## Homo sapiens Ras-related GTP-binding protein C (RRAGC) (entries 1 to 202 of 607)

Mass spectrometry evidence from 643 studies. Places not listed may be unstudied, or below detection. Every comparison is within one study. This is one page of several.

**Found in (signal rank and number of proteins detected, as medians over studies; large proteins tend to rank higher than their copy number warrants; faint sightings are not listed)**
* NCI-H660 cells [#680 of 9500 (1 study)]
* iPSC-derived retinal pigment epithelium [#700 of 7600 (1 study)]
* head and neck squamous cell carcinoma tumor [#900 of 9200 (1 study)]
* OV231 cells [#900 of 7200 (1 study)]
* coronary artery smooth muscle cells [#700 of 4000 (1 study)]
* microglia [#1000 of 7200 (1 study)]
* 2-cell embryo [#970 of 6100 (1 study)]
* germinal vesicle oocytes [#1000 of 6000 (1 study)]
* retinal pigment epithelium [#1100 of 7100 (1 study)]
* oocytes [#580 of 1900 (1 study)]
* hippocampal graft (Homo sapiens with Mus musculus) [#1200 of 7600 (1 study)]
* iPSC-derived microglia [#970 of 4800 (4 studies, 730 to 1500)]
* OV81.2 cells [#1200 of 7200 (1 study)]
* iPSC-derived macrophages [#1100 of 5300 (3 studies, 970 to 1400)]
* hepatic stellate cells [#1200 of 6400 (1 study)]
* kidney tubular epithelial cells [#1500 of 9200 (1 study)]
* cultured adipocytes [#1200 of 6000 (1 study)]
* MEL202 R625G-DEG cells [#1400 of 7900 (1 study)]
* glioma stem cells [#1400 of 7000 (3 studies, 1000 to 4200)]
* AMO-1 cells [#1200 of 5300 (1 study)]
* Ewing sarcoma cells [#1500 of 7300 (1 study)]
* OVCAR-3 cells [#1500 of 7300 (1 study)]
* substantia nigra [#1200 of 5200 (1 study)]
* COR-L24 cells [#1600 of 8500 (1 study)]
* neutrophils [#1000 of 3200 (3 studies, 670 to 1100)]
* limbal epithelial stem cells [#1100 of 4100 (1 study)]
* monocyte-derived macrophages [#1400 of 5700 (6 studies, 510 to 2600)]
* pleura [#1400 of 5500 (1 study)]
* GAMG cells [#1500 of 6600 (1 study)]
* cortical organoids [#1300 of 4800 (3 studies, 950 to 1900)]
* U-87 MG cells [#1400 of 5400 (2 studies, 190 to 2600)]
* cardiac endothelial cells [#1700 of 8400 (1 study)]
* dermal fibroblasts [#1500 of 5800 (7 studies, 980 to 2900)]
* synovial membrane [#1700 of 7000 (1 study)]
* pluripotent stem cells [#1500 of 5600 (1 study)]
* white matter [#1700 of 6900 (1 study)]
* blood neutrophils [#1300 of 3800 (9 studies, middle half 1100 to 2000)]
* glioblastoma primary cells [#1200 of 3200 (1 study)]
* carotid atherosclerotic plaque [#1400 of 4400 (1 study)]
* PEO1 cells [#1700 of 6300 (1 study)]
* skin tumor [#1700 of 6500 (1 study)]
* HFFF2 cells (Homo sapiens with Human betaherpesvirus 5) [#1800 of 6800 (1 study)]
* astrocytes [#1700 of 5600 (1 study)]
* MEG-01 cells [#1900 of 7300 (2 studies, 1800 to 2100)]
* THP-1 macrophages [#1600 of 5200 (6 studies, 1000 to 4700)]
* lung endothelial cells [#2100 of 8500 (1 study)]
* BT-549 cells [#1700 of 5900 (4 studies, 1400 to 2000)]
* H441 cells [#2000 of 7600 (3 studies, 1900 to 3000)]
* anterior lens capsule [#1700 of 5500 (1 study)]
* prostate cancer cells [#2200 of 9600 (1 study)]
* kidney endothelial cells [#2100 of 8500 (1 study)]
* Tig120 fibroblasts [#1300 of 3500 (1 study)]
* NALM-6 cells [#2100 of 8100 (1 study)]
* K029A cells [#1900 of 6600 (1 study)]
* thoracic aorta [#1900 of 6800 (1 study)]
* liver endothelial cells [#2200 of 8400 (1 study)]
* cerebral organoids [#1900 of 6800 (5 studies, 1500 to 4700)]
* gingival fibroblasts (Homo sapiens with Human alphaherpesvirus 1) [#1700 of 5200 (1 study)]
* blood outgrowth endothelial cells [#2200 of 8300 (1 study)]
* brain endothelial cells [#2200 of 8500 (1 study)]
* liver sinusoidal endothelial cells [#2000 of 6800 (1 study)]
* aortic endothelial cells [#1900 of 6100 (2 studies, 1500 to 2300)]
* JHOC-5 cells [#2000 of 6900 (2 studies, 1800 to 2300)]
* low-grade serous ovarian cancer cells [#1400 of 3400 (1 study)]
* SGBS preadipocytes [#1200 of 2600 (1 study)]
* endothelial cells [#1600 of 4300 (1 study)]
* lymphoma cell lines [#2400 of 9100 (1 study)]
* skull [#1400 of 3300 (1 study)]
* MRC-5 cells (Homo sapiens with Simian adenovirus Y25 with Severe acute respiratory syndrome coronavirus 2) [#1900 of 5900 (1 study)]
* bronchial epithelial cells (Homo sapiens with Severe acute respiratory syndrome-related coronavirus) [#1800 of 5400 (1 study)]
* MRC-5 cells [#1900 of 5900 (1 study)]
* endothelial colony forming cells [#2300 of 8300 (1 study)]
* pericytes [#2100 of 6500 (1 study)]
* subcutaneous adipose tissue [#1800 of 4800 (2 studies, 1400 to 2200)]
* KGN cells [#1700 of 4600 (2 studies, 1600 to 1900)]
* PC-3 cells [#2100 of 6600 (6 studies, 1300 to 4700)]
* astrocytes (Homo sapiens with Severe acute respiratory syndrome coronavirus 2) [#1900 of 5600 (1 study)]
* iPSC-derived astrocytes [#2100 of 6800 (4 studies, 1700 to 4700)]
* nasal mucosa [#1600 of 4000 (1 study)]
* tumor-associated macrophages [#1800 of 4700 (2 studies, 1200 to 2400)]
* pancreatic tumor [#2400 of 8200 (2 studies, 1500 to 3300)]
* astrocytes (Homo sapiens with Human immunodeficiency virus 1 with Severe acute respiratory syndrome coronavirus 2) [#2000 of 5600 (1 study)]
* WI-38 cells [#1300 of 2500 (1 study)]
* bronchial epithelial cells [#2000 of 5500 (1 study)]
* sonicate fluid [#1400 of 2700 (1 study)]
* placenta barrier model [#2300 of 7000 (1 study)]
* left ventricle [#2100 of 6200 (3 studies, 2000 to 2400)]
* pancreatic islets [#2200 of 6900 (1 study)]
* fibroblasts (Homo sapiens with Murine respirovirus) [#2300 of 7300 (1 study)]
* AML cells [#2000 of 5400 (2 studies, 1900 to 2100)]
* ovarian tumor [#2600 of 8900 (1 study)]
* diffuse intrinsic pontine glioma cells [#1600 of 3300 (1 study)]
* CD4+ CAR-T cells [#1900 of 5100 (1 study)]
* proximal tubular epithelial cells [#2200 of 6400 (1 study)]
* fibroblasts [#2300 of 7300 (3 studies, 1400 to 2600)]
* HPNE cells [#1900 of 4900 (1 study)]
* temporal cortex [#1900 of 4800 (2 studies, 1700 to 2100)]
* SNU-423 cells [#2200 of 6600 (1 study)]
* H460 cells [#2200 of 6500 (1 study)]
* foreskin fibroblasts [#2400 of 7200 (1 study)]
* skin [#1800 of 4200 (6 studies, 1500 to 2800)]
* MelJuSo cells [#2300 of 6700 (1 study)]
* HMy2.C1R cells [#2500 of 7700 (1 study)]
* bronchial epithelial cells (Homo sapiens with Severe acute respiratory syndrome coronavirus 2) [#2100 of 5400 (1 study)]
* monocyte-derived mature dendritic cells (Homo sapiens with Human alphaherpesvirus 2) [#1700 of 3900 (1 study)]
* thyroid gland [#1800 of 4100 (2 studies, 1700 to 1900)]
* osteoblasts [#2400 of 7100 (1 study)]
* iPSC-derived astrocytes (Homo sapiens with JC polyomavirus) [#2400 of 7600 (1 study)]
* iPSC-derived myoblasts [#2100 of 5700 (1 study)]
* ReN-derived astrocytes [#1400 of 2300 (1 study)]
* 22Rv1 cells [#2200 of 6000 (3 studies, 1900 to 3000)]
* keratinocytes [#1900 of 4600 (2 studies, 1600 to 2200)]
* breast [#2200 of 5900 (3 studies, 1500 to 4000)]
* NCI-H1568 cells [#2400 of 7200 (1 study)]
* lung [#2400 of 7300 (4 studies, 1400 to 4500)]
* MDA-MB-468 cells [#2300 of 6700 (3 studies, 1400 to 5500)]
* mature monocyte-derived dendritic cells [#1800 of 3800 (1 study)]
* VL-17A cells [#2200 of 6100 (1 study)]
* patient-derived glioblastoma cells [#1800 of 4100 (1 study)]
* OKF6/TERT1 cells [#1800 of 4100 (1 study)]
* Hs 578T cells [#2200 of 5600 (2 studies, 1900 to 2400)]
* 3D bone model [#1700 of 3300 (1 study)]
* monocyte-derived mature dendritic cells [#1800 of 3900 (1 study)]
* UMRC-2 cells [#1400 of 2400 (1 study)]
* HCT-15 cells [#2100 of 5400 (1 study)]
* mammary xenograft tumor (Homo sapiens with Mus musculus) [#2600 of 8100 (1 study)]
* Hep3B2.1-7 cells [#2400 of 6600 (1 study)]
* HCCLM3 cells [#2200 of 5800 (1 study)]
* meibomian gland carcinoma cells [#1800 of 3800 (1 study)]
* mature monocyte-derived dendritic cells (Homo sapiens with human herpesvirus 1) [#1800 of 3800 (1 study)]
* LNCaP cells [#2300 of 6400 (4 studies, 1500 to 3100)]
* A-498 cells [#2500 of 7400 (1 study)]
* glioblastoma stem cells [#1700 of 3400 (1 study)]
* bone marrow stromal stem cells [#1800 of 3700 (1 study)]
* CaOV3 cells [#2100 of 5000 (1 study)]
* umbilical vein endothelial cells [#2300 of 5900 (3 studies, 1600 to 2800)]
* VCaP cells [#2500 of 7100 (1 study)]
* RPE1 cells [#2000 of 4300 (2 studies, 1900 to 2000)]
* LGG275 astrocytoma cells [#2200 of 5300 (1 study)]
* H1299 cells [#2600 of 7500 (2 studies, 2500 to 2600)]
* monocyte-derived mature dendritic cells (Homo sapiens with Human alphaherpesvirus 1) [#1900 of 3900 (1 study)]
* fibroblasts (Homo sapiens with human cytomegalovirus) [#2400 of 6600 (1 study)]
* HFFF2 cells [#2500 of 6700 (1 study)]
* articular chondrocytes [#2600 of 7200 (1 study)]
* Capan-2 cells [#2100 of 4900 (1 study)]
* brain microvascular endothelial cells [#2200 of 5300 (3 studies, 2100 to 4000)]
* ARPE-19 cells [#2800 of 8300 (1 study)]
* differentiated neurons [#1700 of 3200 (1 study)]
* kidney [#1900 of 3900 (3 studies, 1700 to 2000)]
* HFFF-TERT fibroblasts [#2500 of 6900 (2 studies, 2300 to 2800)]
* RKO cells [#2600 of 7000 (3 studies, 2400 to 3800)]
* Huh7 cells [#2600 of 7300 (6 studies, 1200 to 7000)]
* RCC4 cells [#2500 of 6300 (1 study)]
* brainstem [#2000 of 4000 (1 study)]
* lymphoblastoid cells [#1600 of 2700 (1 study)]
* KM12 cells [#2300 of 5500 (2 studies, 2000 to 2700)]
* iPSC-derived dopaminergic neurons [#2900 of 8800 (1 study)]
* meninges [#1800 of 3100 (1 study)]
* craniopharyngioma [#1900 of 3600 (1 study)]
* mature monocyte-derived dendritic cells (Homo sapiens with human herpesvirus 2) [#2000 of 3800 (1 study)]
* AC16 cells [#2500 of 6500 (2 studies, 2400 to 2700)]
* SK-BR-3 cells [#2400 of 5600 (1 study)]
* melanoma [#2700 of 7300 (3 studies, 1800 to 2700)]
* heart [#2100 of 4300 (2 studies, 1600 to 2600)]
* myocardium [#1700 of 2800 (1 study)]
* HFFF-TERT fibroblasts (Homo sapiens with Vaccinia virus) [#2700 of 6900 (2 studies, 2200 to 3100)]
* blood platelets [#2000 of 4100 (1 study)]
* cardiac fibroblasts [#2000 of 3900 (1 study)]
* peripheral blood leukemia cells [#2400 of 5700 (2 studies, 2300 to 2500)]
* myospheres [#1600 of 2500 (1 study)]
* stratum corneum [#1900 of 3500 (1 study)]
* iPSC-derived neurons [#2600 of 6800 (4 studies, 1900 to 3300)]
* pericytes (Homo sapiens with Human immunodeficiency virus 1 with Severe acute respiratory syndrome coronavirus 2) [#2600 of 6500 (1 study)]
* HAP1 cells [#2700 of 7000 (6 studies, 1900 to 3900)]
* bile duct [#2200 of 4600 (1 study)]
* KURAMOCHI cells [#2300 of 5100 (1 study)]
* LM2 cells [#2800 of 7400 (1 study)]
* MDA-MB-231-LM2 cells [#2400 of 5600 (1 study)]
* leukemic stem/progenitor cells [#2900 of 7800 (1 study)]
* HUVEC [#2600 of 6500 (5 studies, 1000 to 6000)]
* iPSC-derived cortical neurons [#2400 of 5500 (2 studies, 1700 to 3100)]
* iPSC-derived endothelial cells [#2700 of 6700 (1 study)]
* kidney cortex [#2600 of 6200 (1 study)]
* IMR-90 cells [#2800 of 7500 (1 study)]
* adipocytes [#2000 of 3700 (2 studies, 1600 to 2400)]
* THP-1 cells [#2600 of 6000 (7 studies, 1500 to 4700)]
* Jurkat cells [#2700 of 6700 (8 studies, middle half 2400 to 3300)]
* MFM223 and MDA-MB-231 cells [#2800 of 6900 (1 study)]
* cardiac microtissue [#1900 of 3300 (1 study)]
* MCF10A cells [#2800 of 6800 (6 studies, 1900 to 4700)]
* pericytes (Homo sapiens with Severe acute respiratory syndrome coronavirus 2) [#2700 of 6500 (1 study)]
* HPAF-II cells [#2400 of 4900 (1 study)]
* MOLT-4 cells [#2600 of 6100 (1 study)]
* MCF7 and T47D cells [#2900 of 7400 (1 study)]
* induced neurons [#2900 of 7600 (3 studies, 2300 to 3800)]
* LX-2 cells [#2900 of 7300 (2 studies, 2000 to 3800)]
* neurons [#2600 of 5800 (1 study)]
* lung microvascular endothelial cells [#2300 of 4600 (1 study)]
* PANC-1 cells [#2900 of 7200 (4 studies, 2200 to 4000)]
* A2780 cells [#2900 of 7300 (3 studies, 2900 to 3600)]
* AGS cells [#2500 of 5300 (3 studies, 2000 to 3700)]
* HEK293 cells [#2900 of 7100 (25 studies, middle half 2600 to 3400)]